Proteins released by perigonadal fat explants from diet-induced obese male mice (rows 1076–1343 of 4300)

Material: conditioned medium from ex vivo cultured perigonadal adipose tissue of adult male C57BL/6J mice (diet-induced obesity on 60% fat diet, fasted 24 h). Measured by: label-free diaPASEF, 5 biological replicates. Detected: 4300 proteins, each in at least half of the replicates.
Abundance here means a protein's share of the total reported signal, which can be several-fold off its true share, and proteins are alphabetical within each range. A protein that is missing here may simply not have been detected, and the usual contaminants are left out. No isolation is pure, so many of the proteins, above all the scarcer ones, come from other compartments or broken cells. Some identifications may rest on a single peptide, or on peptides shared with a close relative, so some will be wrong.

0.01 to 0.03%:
Aacs – Acetoacetyl-CoA synthetase: annotated in: cytoplasm and cytosol
Aars1 – Alanine--tRNA ligase, cytoplasmic: annotated in: cytoplasm and nucleus
Abat – 4-aminobutyrate aminotransferase, mitochondrial: annotated in: mitochondrion
Abi1 – Abl interactor 1: annotated in: cytoplasm and nucleus
Ablim1 – Actin-binding LIM protein 1: annotated in: cytoplasm and cytoskeleton
Acaa1a – 3-ketoacyl-CoA thiolase A, peroxisomal: annotated in: peroxisome
Acaca – Acetyl-CoA carboxylase 1: annotated in: cytoplasm and cytosol
Acadm – Medium-chain specific acyl-CoA dehydrogenase, mitochondrial: annotated in: mitochondrion
Acads – Short-chain specific acyl-CoA dehydrogenase, mitochondrial: annotated in: mitochondrion
Acp1 – Low molecular weight phosphotyrosine protein phosphatase: annotated in: cytoplasm
Actr10 – Actin-related protein 10: annotated in: cytoplasm and cytoskeleton
Adamts1 – A disintegrin and metalloproteinase with thrombospondin motifs 1: annotated in: secreted and extracellular space
Adhfe1 – Hydroxyacid-oxoacid transhydrogenase, mitochondrial: annotated in: mitochondrion
Adprh – ADP-ribosylhydrolase ARH1
Adprs – ADP-ribosylhydrolase ARH3: annotated in: nucleus and cytoplasm
Adss1 – Adenylosuccinate synthetase isozyme 1: annotated in: cytoplasm and membrane
Adss2 – Adenylosuccinate synthetase isozyme 2: annotated in: cytoplasm and mitochondrion
Aga – N(4)-(beta-N-acetylglucosaminyl)-L-asparaginase: annotated in: lysosome
Aimp1 – Aminoacyl tRNA synthase complex-interacting multifunctional protein 1: annotated in: nucleus and cytoplasm
Ak1 – Adenylate kinase isoenzyme 1: annotated in: cytoplasm
Akr1e2 – 1,5-anhydro-D-fructose reductase: annotated in: cytoplasm
Aldh3b2 – Aldehyde dehydrogenase family 3 member B2: annotated in: lipid droplet
Ampd3 – AMP deaminase 3
Anxa5 – Annexin A5
Ap1g1 – AP-1 complex subunit gamma-1: annotated in: Golgi and cytoplasmic vesicle
Ap3d1 – AP-3 complex subunit delta-1: annotated in: cytoplasm and Golgi
Apeh – Acylamino-acid-releasing enzyme: annotated in: cytoplasm
Apex1 – DNA repair nuclease/redox regulator APEX1: annotated in: nucleus and nucleolus
Arl3 – ADP-ribosylation factor-like protein 3: annotated in: Golgi and cytoplasm
Arrb1 – Beta-arrestin-1: annotated in: cytoplasm and nucleus
Asah1 – Acid ceramidase: annotated in: lysosome and secreted
Aspa – Aspartoacylase: annotated in: cytoplasm and nucleus
Atl2 – Atlastin-2: annotated in: endoplasmic reticulum
Atxn10 – Ataxin-10: annotated in: cytoplasm and perinuclear region
Bag1 – BAG family molecular chaperone regulator 1: annotated in: nucleus and cytoplasm
Bin1 – Myc box-dependent-interacting protein 1: annotated in: nucleus and cytoplasm
Bin2 – Bridging integrator 2: annotated in: cytoplasm and cell projection
Btn2a2 – Butyrophilin subfamily 2 member A2: annotated in: membrane
C1qbp – Complement component 1 Q subcomponent-binding protein, mitochondrial: annotated in: mitochondrion and nucleus
Cab39 – Calcium-binding protein 39: annotated in: cytoplasm
Camk2g – Calcium/calmodulin-dependent protein kinase type II subunit gamma: annotated in: sarcoplasmic reticulum membrane
Carmil1 – F-actin-uncapping protein LRRC16A: annotated in: cytoplasm and cytoskeleton
Cars1 – Cysteine--tRNA ligase, cytoplasmic: annotated in: cytoplasm
Casp1 – Caspase-1: annotated in: cytoplasm and cell membrane
Casp3 – Caspase-3: annotated in: cytoplasm
Casp8 – Caspase-8: annotated in: cytoplasm and nucleus
Ccdc22 – Coiled-coil domain-containing protein 22: annotated in: endosome and cytoplasm
Ccl6 – C-C motif chemokine 6: annotated in: secreted
Cd2ap – CD2-associated protein: annotated in: cytoplasm and cytoskeleton
Cd5l – CD5 antigen-like: annotated in: secreted and cytoplasm
Cdh5 – Cadherin-5: annotated in: cell junction and adherens junction
Cdv3 – Protein CDV3: annotated in: cytoplasm
Chp1 – Calcineurin B homologous protein 1: annotated in: nucleus and cytoplasm
Clint1 – Clathrin interactor 1: annotated in: cytoplasm and perinuclear region
Col2a1 – Collagen alpha-1(II) chain: annotated in: secreted and extracellular space
Col3a1 – Collagen alpha-1(III) chain: annotated in: secreted and extracellular space
Col4a2 – Collagen alpha-2(IV) chain: annotated in: secreted and extracellular space
Col6a1 – Collagen alpha-1(VI) chain: annotated in: secreted and extracellular space
Coro7 – Coronin-7: annotated in: Golgi and cytoplasmic vesicle
Cpb2 – Carboxypeptidase B2: annotated in: secreted
Crat – Carnitine O-acetyltransferase: annotated in: endoplasmic reticulum and peroxisome
Crkl – Crk-like protein
Csde1 – Cold shock domain-containing protein E1: annotated in: cytoplasm and stress granule
Csk – Tyrosine-protein kinase CSK: annotated in: cytoplasm and cell membrane
Cth – Cystathionine gamma-lyase: annotated in: cytoplasm
Ctsz – Cathepsin Z: annotated in: lysosome
Dag1 – Dystroglycan 1: annotated in: secreted and extracellular space
Dap – Death-associated protein 1
Dcps – m7GpppX diphosphatase: annotated in: cytoplasm and nucleus
Dctn1 – Dynactin subunit 1: annotated in: cytoplasm and cytoskeleton
Dcun1d1 – DCN1-like protein 1: annotated in: nucleus and cytoplasm
Des – Desmin: annotated in: cytoplasm and myofibril
Diaph1 – Protein diaphanous homolog 1: annotated in: cell membrane and cell projection
Dlat – Dihydrolipoyllysine-residue acetyltransferase component of pyruvate dehydrogenase complex, mitochondrial: annotated in: mitochondrion
Dnaja2 – DnaJ homolog subfamily A member 2: annotated in: membrane
Dnm1l – Dynamin-1-like protein: annotated in: cytoplasm and cytosol
Dnm2 – Dynamin-2: annotated in: cytoplasm and cytoskeleton
Drap1 – Dr1-associated corepressor: annotated in: nucleus
Dync1li2 – Cytoplasmic dynein 1 light intermediate chain 2: annotated in: cytoplasm and cytoskeleton
Ear2 – Eosinophil cationic protein 2: annotated in: cytoplasmic granule
Edf1 – Endothelial differentiation-related factor 1: annotated in: cytoplasm and nucleus
Eepd1 – Endonuclease/exonuclease/phosphatase family domain-containing protein 1
Eftud2 – 116 kDa U5 small nuclear ribonucleoprotein component: annotated in: nucleus
Eif1a – Eukaryotic translation initiation factor 1A: annotated in: cytoplasm
Eif3e – Eukaryotic translation initiation factor 3 subunit E: annotated in: cytoplasm and nucleus
Epb41l3 – Band 4.1-like protein 3: annotated in: cytoplasm and cytoskeleton
Ephx1 – Epoxide hydrolase 1: annotated in: microsome membrane and endoplasmic reticulum
Eppk1 – Epiplakin: annotated in: cytoplasm and cytoskeleton
Eps15l1 – Epidermal growth factor receptor substrate 15-like 1: annotated in: cell membrane and nucleus
Erp44 – Endoplasmic reticulum resident protein 44: annotated in: endoplasmic reticulum
Faim – Fas apoptotic inhibitory molecule 1: annotated in: cytoplasm
Farsa – Phenylalanine--tRNA ligase alpha subunit: annotated in: cytoplasm
Fbln1 – Fibulin-1: annotated in: secreted and extracellular space
Fkbp4 – Peptidyl-prolyl cis-trans isomerase FKBP4: annotated in: cytoplasm and cytosol
Flnb – Filamin-B: annotated in: cytoplasm and cell cortex
Fmr1 – Fragile X messenger ribonucleoprotein 1: annotated in: cytoplasm and cytoplasmic ribonucleoprotein granule
Fzd4 – Frizzled-4: annotated in: cell membrane
G3bp2 – Ras GTPase-activating protein-binding protein 2: annotated in: cytoplasm and stress granule
Gabarapl1 – Gamma-aminobutyric acid receptor-associated protein-like 1: annotated in: cytoplasmic vesicle and autophagosome
Gclc – Glutamate--cysteine ligase catalytic subunit
Get3 – ATPase GET3: annotated in: cytoplasm and endoplasmic reticulum
Gmppb – Mannose-1-phosphate guanylyltransferase catalytic subunit beta: annotated in: cytoplasm
Gna11 – Guanine nucleotide-binding protein subunit alpha-11: annotated in: cell membrane and cytoplasm
Gnaq – Guanine nucleotide-binding protein G(q) subunit alpha: annotated in: cell membrane and Golgi
Gnas – Protein ALEX: annotated in: cell membrane and cell projection
Gnb2 – Guanine nucleotide-binding protein G(I)/G(S)/G(T) subunit beta-2: annotated in: cytoplasm and perinuclear region
Got1 – Aspartate aminotransferase, cytoplasmic: annotated in: cytoplasm
Got2 – Aspartate aminotransferase, mitochondrial: annotated in: mitochondrion and cell membrane
Gpx5 – Epididymal secretory glutathione peroxidase: annotated in: secreted
Gspt1 – Eukaryotic peptide chain release factor GTP-binding subunit ERF3A
Gstk1 – Glutathione S-transferase kappa 1: annotated in: mitochondrion
Hcls1 – Hematopoietic lineage cell-specific protein: annotated in: mitochondrion
Hddc2 – 5'-deoxynucleotidase HDDC2
Hfe – Hereditary hemochromatosis protein homolog: annotated in: cell membrane
Hmgb3 – High mobility group protein B3: annotated in: nucleus and chromosome
Hnrnpu – Heterogeneous nuclear ribonucleoprotein U: annotated in: nucleus and chromosome
Hs1bp3 – HCLS1-binding protein 3
Htra1 – Serine protease HTRA1: annotated in: cell membrane and secreted
Iah1 – Isoamyl acetate-hydrolyzing esterase 1 homolog
Idh2 – Isocitrate dehydrogenase [NADP], mitochondrial: annotated in: mitochondrion
Igfbp5 – Insulin-like growth factor-binding protein 5: annotated in: secreted and cytoplasm
Igfbp6 – Insulin-like growth factor-binding protein 6: annotated in: secreted
Iglc3 – Ig lambda-3 chain C region
Ipo7 – Importin-7: annotated in: cytoplasm and nucleus
Isoc2a – Isochorismatase domain-containing protein 2A: annotated in: cytoplasm and nucleus
Isyna1 – Inositol-3-phosphate synthase 1: annotated in: cytoplasm
Itpa – Inosine triphosphate pyrophosphatase: annotated in: cytoplasm
Kpna3 – Importin subunit alpha-4: annotated in: cytoplasm and nucleus
Lamp2 – Lysosome-associated membrane glycoprotein 2: annotated in: lysosome and endosome membrane
Lep – Leptin: annotated in: secreted
Lims2 – LIM and senescent cell antigen-like-containing domain protein 2: annotated in: cell junction and focal adhesion
Lpp – Lipoma-preferred partner homolog: annotated in: nucleus and cytoplasm
Lxn – Latexin: annotated in: cytoplasm
Lyve1 – Lymphatic vessel endothelial hyaluronic acid receptor 1: annotated in: membrane
Manf – Mesencephalic astrocyte-derived neurotrophic factor: annotated in: secreted and endoplasmic reticulum
Masp2 – Mannan-binding lectin serine protease 2: annotated in: secreted
Mat2b – Methionine adenosyltransferase 2 subunit beta
Mccc2 – Methylcrotonoyl-CoA carboxylase beta chain, mitochondrial: annotated in: mitochondrion
Mmp2 – 72 kDa type IV collagenase: annotated in: secreted and extracellular space
Mob1a/Mob1b – MOB kinase activator 1A
Mpi – Mannose-6-phosphate isomerase: annotated in: cytoplasm
Mrc2 – C-type mannose receptor 2: annotated in: membrane
Mri1 – Methylthioribose-1-phosphate isomerase: annotated in: cytoplasm and nucleus
Msln – Mesothelin: annotated in: cell membrane and Golgi
Mthfd1 – C-1-tetrahydrofolate synthase, cytoplasmic: annotated in: cytoplasm
Myh11 – Myosin-11: annotated in: melanosome and cytoplasm
Myl12b – Myosin regulatory light chain 12B
Myo1c – Unconventional myosin-Ic: annotated in: cytoplasm and nucleus
Nae1 – NEDD8-activating enzyme E1 regulatory subunit: annotated in: cell membrane
Nagk – N-acetyl-D-glucosamine kinase
Napg – Gamma-soluble NSF attachment protein: annotated in: membrane and Golgi
Nasp – Nuclear autoantigenic sperm protein: annotated in: cytoplasm and nucleus
Ndufa4 – Cytochrome c oxidase subunit NDUFA4: annotated in: mitochondrion
Ndufab1 – Acyl carrier protein, mitochondrial: annotated in: mitochondrion
Nedd8 – Ubiquitin-like protein NEDD8: annotated in: nucleus
Nek9 – Serine/threonine-protein kinase Nek9: annotated in: cytoplasm and nucleus
Nes – Nestin
Nfu1 – NFU1 iron-sulfur cluster scaffold homolog, mitochondrial: annotated in: mitochondrion and cytoplasm
Nherf1 – Na(+)/H(+) exchange regulatory cofactor NHE-RF1: annotated in: cytoplasm and apical cell membrane
Niban2 – Protein Niban 2: annotated in: cytoplasm and cytosol
Nisch – Nischarin: annotated in: cell membrane and cytoplasm
Nle1 – Notchless protein homolog 1: annotated in: nucleus and nucleolus
Npepl1 – Probable aminopeptidase NPEPL1
Nploc4 – Nuclear protein localization protein 4 homolog: annotated in: cytoplasm and cytosol
Nrp1 – Neuropilin-1: annotated in: mitochondrion and cell membrane
Nsf – Vesicle-fusing ATPase: annotated in: cytoplasm
Nudc – Nuclear migration protein nudC: annotated in: cytoplasm and cytoskeleton
Nudt16 – U8 snoRNA-decapping enzyme: annotated in: nucleus and nucleolus
Nudt18 – 8-oxo-dGDP phosphatase NUDT18
Nudt2 – Bis(5'-nucleosyl)-tetraphosphatase [asymmetrical]
Nudt3 – Diphosphoinositol polyphosphate phosphohydrolase 1: annotated in: cytoplasm and nucleus
Nudt5 – ADP-sugar pyrophosphatase: annotated in: nucleus
Papln – Papilin: annotated in: secreted
Pdhx – Pyruvate dehydrogenase protein X component, mitochondrial: annotated in: mitochondrion
Pf4 – Platelet factor 4: annotated in: secreted
Pfdn6 – Prefoldin subunit 6
Pgm2 – Phosphopentomutase: annotated in: cytoplasm and cytosol
Phpt1 – 14 kDa phosphohistidine phosphatase: annotated in: cytoplasm
Pin4 – Peptidyl-prolyl cis-trans isomerase NIMA-interacting 4: annotated in: nucleus and nucleolus
Pitpna – Phosphatidylinositol transfer protein alpha isoform: annotated in: cytoplasm and nucleus
Plxdc2 – Plexin domain-containing protein 2: annotated in: membrane
Podn – Podocan: annotated in: secreted and extracellular space
Por – NADPH--cytochrome P450 reductase: annotated in: endoplasmic reticulum
Ppm1f – Protein phosphatase 1F
Ppp1ca – Serine/threonine-protein phosphatase PP1-alpha catalytic subunit: annotated in: cytoplasm and nucleus
Ppp1r7 – Protein phosphatase 1 regulatory subunit 7: annotated in: nucleus
Ppp2r1b – Serine/threonine-protein phosphatase 2A 65 kDa regulatory subunit A beta isoform
Prkar1a – cAMP-dependent protein kinase type I-alpha regulatory subunit: annotated in: cell membrane
Prmt1 – Protein arginine N-methyltransferase 1: annotated in: nucleus and nucleoplasm
Psmc5 – 26S proteasome regulatory subunit 8: annotated in: cytoplasm and nucleus
Psmd8 – 26S proteasome non-ATPase regulatory subunit 8
Pter – N-acetyltaurine hydrolase: annotated in: cytoplasm and cytosol
Ptges3 – Prostaglandin E synthase 3: annotated in: cytoplasm
Ptp4a1 – Protein tyrosine phosphatase type IVA 1: annotated in: cell membrane and early endosome
Puf60 – Poly(U)-binding-splicing factor PUF60: annotated in: nucleus
Purb – Transcriptional regulator protein Pur-beta: annotated in: nucleus
Pvalb – Parvalbumin alpha
Rab18 – Ras-related protein Rab-18: annotated in: endoplasmic reticulum and Golgi
Rab5a – Ras-related protein Rab-5A: annotated in: cell membrane and early endosome membrane
Rab5b – Ras-related protein Rab-5B: annotated in: cell membrane and early endosome membrane
Rab6a – Ras-related protein Rab-6A: annotated in: Golgi and cytoplasmic vesicle
Rac1 – Ras-related C3 botulinum toxin substrate 1: annotated in: cell membrane and melanosome
Rpia – Ribose-5-phosphate isomerase
Rpl13 – Large ribosomal subunit protein eL13: annotated in: cytoplasm
Rpl18a – Large ribosomal subunit protein eL20: annotated in: cytoplasm
Rpl27a – Large ribosomal subunit protein uL15: annotated in: cytoplasm
Rpl28 – Large ribosomal subunit protein eL28: annotated in: cytoplasm
Rpl29 – Large ribosomal subunit protein eL29: annotated in: cytoplasm
Rpl6 – Large ribosomal subunit protein eL6: annotated in: cytoplasm and cytosol
Rps11 – Small ribosomal subunit protein uS17: annotated in: cytoplasm and nucleus
Rps13 – Small ribosomal subunit protein uS15: annotated in: cytoplasm and nucleus
Rps25 – Small ribosomal subunit protein eS25: annotated in: cytoplasm
Rps26 – Small ribosomal subunit protein eS26: annotated in: cytoplasm and cytosol
Rps27l – Small ribosomal subunit protein eS27-like
Rps4x – Small ribosomal subunit protein eS4: annotated in: cytoplasm and nucleus
Rps5 – Small ribosomal subunit protein uS7: annotated in: cytoplasm and nucleus
Rras – Ras-related protein R-Ras: annotated in: cell membrane
Rtn2 – Reticulon-2: annotated in: endoplasmic reticulum and sarcoplasmic reticulum membrane
Sae1 – SUMO-activating enzyme subunit 1: annotated in: nucleus
Sec31a – Protein transport protein Sec31A: annotated in: cytoplasm and cytoplasmic vesicle
Serbp1 – SERPINE1 mRNA-binding protein 1: annotated in: cytoplasm and nucleus
Sf1 – Splicing factor 1: annotated in: nucleus
Sfpq – Splicing factor, proline- and glutamine-rich: annotated in: nucleus and cytoplasm
Sh3glb2 – Endophilin-B2: annotated in: cytoplasm
Shpk – Sedoheptulokinase: annotated in: cytoplasm
Smoc1 – SPARC-related modular calcium-binding protein 1: annotated in: secreted and extracellular space
Sntb1 – Beta-1-syntrophin: annotated in: cell membrane and sarcolemma
Snx12 – Sorting nexin-12: annotated in: membrane
Sorbs2 – Sorbin and SH3 domain-containing protein 2: annotated in: cytoplasm and perinuclear region
Spag9 – C-Jun-amino-terminal kinase-interacting protein 4: annotated in: cytoplasm and perinuclear region
Ssb – Lupus La protein homolog: annotated in: nucleus
Stat5b – Signal transducer and activator of transcription 5B: annotated in: cytoplasm and nucleus
Strap – Serine-threonine kinase receptor-associated protein: annotated in: cytoplasm and nucleus
Stx7 – Syntaxin-7: annotated in: early endosome membrane
Stxbp3 – Syntaxin-binding protein 3: annotated in: cytoplasm and cytosol
Sugt1 – Protein SGT1 homolog: annotated in: cytoplasm and nucleus
Sumo1 – Small ubiquitin-related modifier 1: annotated in: nucleus and cytoplasm
Syne2 – Nesprin-2: annotated in: nucleus and sarcoplasmic reticulum membrane
Tbc1d9b – TBC1 domain family member 9B: annotated in: membrane
Tgm2 – Protein-glutamine gamma-glutamyltransferase 2: annotated in: cytoplasm and cytosol
Timm13 – Mitochondrial import inner membrane translocase subunit Tim13: annotated in: mitochondrion
Timp2 – Metalloproteinase inhibitor 2: annotated in: secreted
Tmod1 – Tropomodulin-1: annotated in: cytoplasm and cytoskeleton
Tnks1bp1 – 182 kDa tankyrase-1-binding protein: annotated in: nucleus and cytoplasm
Tnpo2 – Transportin-2: annotated in: cytoplasm and nucleus
Tollip – Toll-interacting protein: annotated in: cytoplasm and endosome
Tpp2 – Tripeptidyl-peptidase 2: annotated in: cytoplasm and nucleus
Tpsb2 – Tryptase beta-2: annotated in: secreted
Trap1 – Heat shock protein 75 kDa, mitochondrial: annotated in: mitochondrion
Trappc3 – Trafficking protein particle complex subunit 3: annotated in: Golgi and endoplasmic reticulum
Trappc4 – Trafficking protein particle complex subunit 4: annotated in: postsynaptic cell membrane and Golgi
Trim28 – Transcription intermediary factor 1-beta: annotated in: nucleus
Tsc22d1 – TSC22 domain family protein 1: annotated in: cytoplasm and nucleus
Tsc22d3 – TSC22 domain family protein 3: annotated in: cytoplasm and nucleus
U2af2 – Splicing factor U2AF 65 kDa subunit: annotated in: nucleus
Uba3 – NEDD8-activating enzyme E1 catalytic subunit
Ube2d2/Ube2d3 – Ubiquitin-conjugating enzyme E2 D2
Ube2i – SUMO-conjugating enzyme UBC9: annotated in: nucleus and cytoplasm
Ube2v1 – Ubiquitin-conjugating enzyme E2 variant 1: annotated in: nucleus
Ubfd1 – Ubiquitin domain-containing protein UBFD1
Ubqln1 – Ubiquilin-1: annotated in: nucleus and cytoplasm
Vcan – Versican core protein: annotated in: secreted and extracellular space
Vps25 – Vacuolar protein-sorting-associated protein 25: annotated in: cytoplasm and endosome membrane
Zfp92 – Zinc finger protein 92: annotated in: nucleus
Zyx – Zyxin: annotated in: cytoplasm and cytoskeleton

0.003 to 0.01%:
Acad9 – Complex I assembly factor ACAD9, mitochondrial: annotated in: mitochondrion
Rmdn3 – Regulator of microtubule dynamics protein 3: annotated in: mitochondrion and cytoplasm
Wdr77 – Methylosome protein WDR77: annotated in: nucleus and cytoplasm